== Dlst, Dihydrolipoyllysine-residue succinyltransferase component of 2-oxoglutarate dehydrogenase complex, mitochondrial, Mus musculus (entries 1 to 271 of 542) ==

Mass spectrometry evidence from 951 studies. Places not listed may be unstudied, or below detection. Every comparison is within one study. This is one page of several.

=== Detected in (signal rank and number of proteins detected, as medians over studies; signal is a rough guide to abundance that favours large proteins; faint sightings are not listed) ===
- adipose tissue | no. 67 of 6500 (1 study)
- brown adipose tissue | no. 66 of 3800 (12 studies, middle half 41 to 130)
- kidney tubules | no. 88 of 6100 (2 studies, 85 to 92)
- left atrium | no. 92 of 5300 (2 studies, 41 to 140)
- left ventricle | no. 95 of 4600 (7 studies, 45 to 190)
- cardiomyocytes | no. 58 of 1600 (4 studies, 30 to 120)
- right atrium | no. 110 of 5500 (2 studies, 42 to 180)
- hepatoma cells | no. 150 of 8600 (1 study)
- right ventricle | no. 110 of 4800 (4 studies, 46 to 140)
- type II pneumocytes | no. 67 of 1600 (1 study)
- heart infarct border zone | no. 110 of 2900 (1 study)
- heart | no. 130 of 3300 (39 studies, middle half 110 to 160)
- primary hepatocytes | no. 160 of 4900 (2 studies, 140 to 180)
- small intestine epithelium | no. 150 of 4200 (2 studies, 120 to 180)
- extensor digitorum longus muscle | no. 140 of 3400 (2 studies, 99 to 180)
- circle of Willis | no. 150 of 4000 (1 study)
- submandibular gland | no. 160 of 3900 (1 study)
- skeletal muscle fibers | no. 100 of 1500 (3 studies, 70 to 290)
- kidney | no. 190 of 4600 (29 studies, middle half 130 to 260)
- muscle | no. 170 of 3500 (3 studies, 150 to 200)
- intestinal smooth muscle | no. 90 of 960 (1 study)
- midbrain | no. 210 of 5100 (1 study)
- gastric epithelial cells | no. 200 of 4400 (1 study)
- glomerulus | no. 200 of 4200 (5 studies, 18 to 510)
- subcutaneous adipose tissue | no. 240 of 6200 (2 studies, 180 to 290)
- visceral adipose tissue | no. 240 of 6300 (2 studies, 160 to 320)
- hepatocytes | no. 180 of 3600 (6 studies, 120 to 670)
- heart left ventricle | no. 160 of 2500 (8 studies, middle half 140 to 180)
- soleus muscle | no. 170 of 2700 (9 studies, middle half 140 to 180)
- rectus femoris muscle | no. 170 of 2700 (1 study)
- quadriceps muscle | no. 190 of 3100 (3 studies, 190 to 240)
- skeletal muscle | no. 190 of 3000 (18 studies, middle half 160 to 260)
- gastrocnemius muscle | no. 170 of 2300 (8 studies, middle half 120 to 190)
- kidney glomerulus | no. 330 of 8800 (1 study)
- pelvis | no. 270 of 6100 (1 study)
- gonadal white adipocytes | no. 310 of 7600 (1 study)
- tibialis anterior muscle | no. 150 of 1900 (4 studies, 100 to 210)
- MII oocytes | no. 260 of 5200 (3 studies, 120 to 600)
- forearm bone | no. 290 of 6400 (1 study)
- hippocampal neurons | no. 310 of 7300 (2 studies, 270 to 350)
- Purkinje cells | no. 190 of 2600 (1 study)
- primary neurons | no. 260 of 5000 (2 studies, 240 to 280)
- brain endothelial cells | no. 220 of 3700 (6 studies, 120 to 300)
- neuroblastoma tumor | no. 340 of 8200 (2 studies, 270 to 400)
- cerebral microvessels | no. 180 of 2300 (1 study)
- kidney (Mus musculus with Mouse kidney parvovirus) | no. 170 of 2100 (1 study)
- morula | no. 190 of 2400 (4 studies, 99 to 230)
- pancreatic islets | no. 290 of 5500 (7 studies, 160 to 840)
- olfactory bulb | no. 240 of 3600 (3 studies, 190 to 260)
- late 2-cell embryo | no. 290 of 5200 (2 studies, 110 to 460)
- mesangial cells | no. 240 of 3500 (1 study)
- mixed forebrain culture | no. 230 of 3300 (1 study)
- intestine | no. 310 of 6000 (4 studies, 240 to 410)
- diaphragm | no. 320 of 6100 (1 study)
- small intestine | no. 290 of 5200 (3 studies, 190 to 380)
- blastocyst | no. 270 of 4200 (5 studies, 160 to 310)
- triceps brachii muscle | no. 190 of 2000 (1 study)
- spinal cord | no. 240 of 3300 (6 studies, 120 to 370)
- intestinal epithelial cells | no. 360 of 7300 (1 study)
- intestinal villus | no. 140 of 1000 (1 study)
- muscle-tendon junction | no. 250 of 3400 (1 study)
- cortical cultures (Mus musculus with Human alphaherpesvirus 1) | no. 280 of 4100 (1 study)
- cerebellum | no. 260 of 3500 (12 studies, middle half 220 to 370)
- cardiac outflow tract | no. 340 of 6200 (1 study)
- subcutaneous white adipose tissue | no. 340 of 6100 (3 studies, 230 to 510)
- hematopoietic progenitor cells | no. 360 of 6600 (1 study)
- striatum | no. 310 of 4700 (11 studies, middle half 240 to 390)
- stomach | no. 390 of 7700 (3 studies, 250 to 460)
- J774A.1 cells | no. 350 of 5900 (1 study)
- late 1-cell embryo | no. 330 of 5200 (2 studies, 110 to 540)
- corpus callosum | no. 330 of 5100 (2 studies, 280 to 380)
- thalamus | no. 330 of 5200 (2 studies, 280 to 380)
- inhibitory forebrain neurons | no. 290 of 3800 (1 study)
- C2C12 cells | no. 370 of 6100 (2 studies, 340 to 410)
- C2C12 myotubes | no. 290 of 3700 (4 studies, 240 to 590)
- brain | no. 330 of 4400 (45 studies, middle half 230 to 470)
- frontal cortex | no. 320 of 4200 (3 studies, 180 to 610)
- hippocampal CA pyramidal cell layer | no. 300 of 3800 (1 study)
- dorsal root ganglion | no. 440 of 7900 (3 studies, 420 to 1100)
- cortical cultures | no. 330 of 4200 (1 study)
- liver | no. 340 of 4400 (98 studies, middle half 240 to 460)
- cultured hippocampal neurons | no. 340 of 4400 (1 study)
- germinal vesicle oocytes | no. 320 of 3800 (2 studies, 250 to 390)
- sublingual gland | no. 320 of 3900 (1 study)
- Y1 cells | no. 300 of 3400 (1 study)
- jejunum | no. 350 of 4500 (4 studies, 240 to 410)
- hippocampus | no. 340 of 4100 (49 studies, middle half 230 to 500)
- cerebral cortex | no. 360 of 4500 (15 studies, middle half 280 to 450)
- 4-cell embryo | no. 220 of 1700 (4 studies, 110 to 300)
- sperm | no. 350 of 4200 (3 studies, 320 to 610)
- 8-cell embryo | no. 230 of 1900 (4 studies, 100 to 280)
- forebrain excitatory neurons | no. 370 of 4700 (1 study)
- colon epithelial cells | no. 380 of 4700 (5 studies, 100 to 830)
- 1-cell embryo | no. 250 of 2000 (2 studies, 220 to 270)
- glomerular endothelial cells | no. 350 of 4000 (1 study)
- hypothalamus | no. 340 of 3900 (9 studies, middle half 240 to 350)
- calvaria | no. 370 of 4600 (1 study)
- 2-cell embryo | no. 240 of 1800 (2 studies, 190 to 280)
- prefrontal cortex | no. 420 of 5600 (4 studies, 300 to 690)
- hematopoietic stem cells | no. 400 of 5100 (2 studies, 320 to 480)
- motor cortex | no. 260 of 2100 (1 study)
- blood basophils | no. 340 of 3700 (1 study)
- bone marrow-derived dendritic cells (Mus musculus with Murine coronavirus) | no. 290 of 2600 (1 study)
- kidney cortex | no. 240 of 1700 (2 studies, 180 to 290)
- MIN6 cells | no. 430 of 5600 (2 studies, 250 to 610)
- splenic red pulp macrophages | no. 470 of 6400 (1 study)
- intestinal organoids | no. 400 of 4600 (3 studies, 300 to 600)
- RAW264.7 cells | no. 420 of 4900 (5 studies, 290 to 780)
- oocytes and preimplantation embryos | no. 300 of 2600 (1 study)
- thoracic aorta | no. 390 of 4400 (2 studies, 170 to 620)
- pancreatic cancer cells | no. 500 of 7100 (1 study)
- dentate gyrus granule cell layer | no. 370 of 3700 (1 study)
- MEF cells | no. 440 of 5100 (1 study)
- lung adenocarcinoma cells | no. 460 of 5500 (1 study)
- epididymal white adipose tissue | no. 430 of 4800 (5 studies, 250 to 620)
- IMG microglial cells | no. 540 of 7700 (2 studies, 440 to 650)
- large intestine | no. 530 of 7300 (1 study)
- microglia | no. 460 of 5600 (10 studies, middle half 340 to 830)
- brainstem | no. 360 of 3300 (1 study)
- KP-1 cells | no. 380 of 3600 (1 study)
- pancreatic epithelial cells | no. 460 of 5400 (1 study)
- forebrain | no. 430 of 4700 (2 studies, 390 to 480)
- astrocytes | no. 520 of 6800 (2 studies, 260 to 790)
- proximal colon | no. 490 of 5900 (1 study)
- ovary | no. 530 of 6900 (2 studies, 350 to 710)
- BMA3.1A7 cells | no. 480 of 5500 (1 study)
- bEnd.3 cells | no. 470 of 5300 (2 studies, 320 to 610)
- marginal zone B cells | no. 460 of 4900 (1 study)
- intestinal crypt (Paneth cell-enriched) | no. 210 of 1000 (1 study)
- splenic marginal zone B cells | no. 460 of 4900 (1 study)
- gonadal adipose tissue | no. 530 of 6400 (1 study)
- thymus | no. 580 of 7800 (3 studies, 560 to 850)
- bone marrow-derived dendritic cells | no. 360 of 2900 (2 studies, 270 to 450)
- cortex | no. 340 of 2500 (5 studies, 140 to 520)
- metaphase II oocytes | no. 270 of 1600 (1 study)
- mast cells | no. 550 of 6600 (1 study)
- tenocytes | no. 530 of 6200 (1 study)
- ventral tegmental area | no. 390 of 3200 (1 study)
- calvarial osteoblasts | no. 480 of 4800 (1 study)
- distal colon | no. 530 of 6000 (1 study)
- reprogrammed hepatocytes | no. 420 of 3800 (1 study)
- Neuro-2a cells | no. 500 of 5200 (4 studies, 310 to 730)
- cortico-hippocampal neurons | no. 430 of 3800 (1 study)
- Hoxb8-FL cells | no. 360 of 2600 (1 study)
- cecal submucosal edema | no. 320 of 2100 (1 study)
- γδT17 cells | no. 560 of 6100 (1 study)
- preosteoclasts | no. 540 of 5600 (1 study)
- aorta | no. 380 of 2800 (6 studies, 120 to 670)
- lung | no. 520 of 5000 (22 studies, middle half 430 to 640)
- osteoclasts | no. 430 of 3400 (1 study)
- urine | no. 190 of 640 (3 studies, 100 to 610)
- glomeruli | no. 740 of 9700 (1 study)
- oocytes | no. 400 of 2800 (6 studies, 180 to 1400)
- colon epithelium (Mus musculus with Citrobacter rodentium) | no. 600 of 6300 (1 study)
- KPK cells | no. 460 of 3700 (1 study)
- macrophages | no. 570 of 5500 (2 studies, 500 to 630)
- femur | no. 470 of 3700 (2 studies, 310 to 620)
- aortic arch | no. 340 of 1900 (2 studies, 170 to 520)
- renal proximal tubule cells | no. 350 of 2000 (1 study)
- trachea | no. 280 of 1300 (1 study)
- skeletal muscle endothelial cells | no. 220 of 810 (1 study)
- superior mesenteric artery | no. 390 of 2400 (1 study)
- Hoxb8-derived neutrophils | no. 500 of 3900 (1 study)
- peritoneal macrophages | no. 660 of 6800 (1 study)
- nucleus accumbens | no. 330 of 1700 (4 studies, 160 to 430)
- blood myeloid cells | no. 620 of 6000 (1 study)
- spleen | no. 630 of 6000 (12 studies, middle half 540 to 800)
- blood progenitor cells | no. 740 of 8300 (1 study)
- cortical neurons | no. 570 of 4900 (9 studies, middle half 300 to 680)
- NIH-3T3 cells | no. 540 of 4300 (9 studies, middle half 520 to 650)
- medial forebrain bundle | no. 320 of 1500 (1 study)
- mIMCD-3 cells | no. 600 of 5100 (2 studies, 390 to 810)
- muscle stem cells | no. 650 of 5900 (2 studies, 420 to 870)
- lymph node fibroblastic reticular cells | no. 440 of 2800 (1 study)
- spleen B cells | no. 650 of 5900 (2 studies, 580 to 720)
- primary myoblasts | no. 610 of 5000 (2 studies, 340 to 880)
- MutuDC cells | no. 690 of 6400 (1 study)
- immortalized bone marrow-derived macrophages | no. 570 of 4400 (5 studies, 450 to 1000)
- testis | no. 620 of 5200 (9 studies, middle half 600 to 790)
- flexor digitorum brevis muscle | no. 360 of 1700 (1 study)
- hippocampal slice culture | no. 370 of 1800 (1 study)
- lung tumor | no. 620 of 5000 (2 studies, 350 to 900)
- heart endothelial cells | no. 250 of 820 (1 study)
- pancreatic beta cells | no. 460 of 2700 (2 studies, 420 to 500)
- natural killer cells | no. 600 of 4600 (2 studies, 440 to 750)
- ileum | no. 350 of 1600 (3 studies, 290 to 590)
- caudate putamen | no. 340 of 1500 (1 study)
- sciatic nerve | no. 720 of 6400 (5 studies, 180 to 790)
- ventral mesencephalon | no. 340 of 1500 (1 study)
- retina | no. 550 of 3800 (14 studies, middle half 500 to 610)
- cultured microglia | no. 760 of 7000 (1 study)
- LM3 cells | no. 690 of 5800 (1 study)
- neural retina | no. 720 of 6200 (2 studies, 500 to 940)
- colon absorptive progenitor cells | no. 370 of 1600 (1 study)
- B cells | no. 710 of 6000 (3 studies, 570 to 2100)
- liver-recruited macrophages | no. 630 of 4600 (1 study)
- BV-2 cells | no. 720 of 6000 (5 studies, 240 to 1000)
- GT1-7 cells | no. 570 of 3700 (1 study)
- immortalized macrophages | no. 560 of 3400 (2 studies, 530 to 590)
- embryonic cerebral cortex | no. 750 of 6200 (2 studies, 380 to 1100)
- colon enterocytes | no. 370 of 1500 (1 study)
- activated CD4+ T cells | no. 650 of 4600 (2 studies, 600 to 700)
- CD8+ T cells | no. 770 of 6500 (15 studies, middle half 540 to 980)
- Hoxb8-derived macrophages | no. 690 of 5100 (2 studies, 650 to 720)
- ileum (Mus musculus with Schistosoma mansoni) | no. 320 of 1100 (1 study)
- spinal cord neural stem cells | no. 710 of 5400 (1 study)
- activated B cells | no. 850 of 7800 (2 studies, 730 to 970)
- fibroblasts | no. 770 of 6400 (2 studies, 720 to 820)
- reticulocytes | no. 430 of 2000 (1 study)
- intestinal crypts | no. 590 of 3800 (2 studies, 240 to 950)
- paw skin | no. 810 of 6900 (2 studies, 730 to 890)
- Renca cells | no. 300 of 920 (1 study)
- Hoxb8 progenitor cells | no. 670 of 4800 (1 study)
- aortic root | no. 480 of 2400 (1 study)
- somites | no. 840 of 7500 (1 study)
- cortical neurons (Mus musculus with West Nile virus) | no. 680 of 4800 (1 study)
- naive CD8+ T cells | no. 680 of 4700 (2 studies, 520 to 840)
- iKras PDAC cells | no. 710 of 5100 (1 study)
- lung endothelial cells | no. 300 of 900 (1 study)
- colon secretory progenitor cells | no. 340 of 1100 (1 study)
- somatosensory cortex | no. 160 of 250 (1 study)
- cecum | no. 650 of 4200 (1 study)
- skin fibroblasts | no. 740 of 5400 (1 study)
- C2C12 myoblasts | no. 420 of 1700 (1 study)
- pluripotent stem cells | no. 840 of 7000 (1 study)
- Th17 cells | no. 680 of 4600 (2 studies, 560 to 820)
- embryo | no. 750 of 5400 (2 studies, 220 to 1300)
- pancreas | no. 710 of 4800 (4 studies, 520 to 1400)
- preCFU-E bone marrow progenitors | no. 690 of 4400 (1 study)
- pericytes | no. 730 of 5000 (1 study)
- colon | no. 600 of 3300 (12 studies, middle half 390 to 650)
- Hepa 1-6 cells | no. 820 of 6100 (2 studies, 630 to 1000)
- 3T3-L1 adipocytes | no. 570 of 3000 (1 study)
- B16 cells | no. 790 of 5600 (1 study)
- pulmonary artery smooth muscle cells | no. 500 of 2200 (1 study)
- colon crypt stem cells | no. 430 of 1600 (1 study)
- CT26 cells | no. 490 of 2100 (1 study)
- MH22a cells | no. 850 of 6300 (1 study)
- N9 microglia | no. 860 of 6300 (1 study)
- medial prefrontal cortex | no. 530 of 2400 (1 study)
- Pfa1 cells | no. 700 of 4100 (1 study)
- Paneth cells | no. 750 of 4600 (1 study)
- colonic mucus | no. 430 of 1500 (1 study)
- Paneth cells (Mus musculus with Salmonella enterica) | no. 750 of 4600 (1 study)
- full-grown oocytes | no. 630 of 3200 (2 studies, 370 to 890)
- activated splenocytes | no. 790 of 5000 (1 study)
- LLC cells | no. 830 of 5500 (1 study)
- peritoneal exudate cells | no. 780 of 4700 (1 study)
- gonadal white adipose tissue | no. 370 of 1000 (1 study)
- liver sinusoidal endothelial cells | no. 930 of 6500 (1 study)
- bone marrow-derived macrophages | no. 700 of 3600 (13 studies, middle half 560 to 860)
- suprachiasmatic nucleus | no. 460 of 1500 (1 study)
- T cells | no. 840 of 5100 (4 studies, 360 to 1300)
- CD4+ T cells | no. 920 of 6100 (9 studies, middle half 740 to 1000)
- periodontal ligament | no. 260 of 500 (1 study)
- feces (microbial community with Mus musculus) | no. 320 of 750 (1 study)
- bone marrow | no. 610 of 2600 (5 studies, 360 to 720)
- lymph node T cells | no. 1000 of 7000 (1 study)
- CGR8 cells | no. 930 of 6000 (1 study)
- embryonic fibroblasts | no. 840 of 4800 (26 studies, middle half 630 to 970)
- cortical astrocytes | no. 760 of 3900 (2 studies, 320 to 1200)
- lung fibroblasts | no. 1000 of 7100 (1 study)
- anterior presomitic mesoderm | no. 1100 of 7500 (1 study)
- alveolar macrophages | no. 790 of 4000 (1 study)
- pancreatic cancer organoids | no. 890 of 5100 (1 study)
- NCU10K cells | no. 750 of 3600 (1 study)
- skin | no. 640 of 2600 (4 studies, 480 to 900)
- spinal cord macrophages | no. 1200 of 8400 (1 study)
- spermatogonia | no. 980 of 5900 (2 studies, 760 to 1200)
- posterior presomitic mesoderm | no. 1100 of 7400 (1 study)
- cortical GFP-negative cells | no. 810 of 3900 (2 studies, 660 to 960)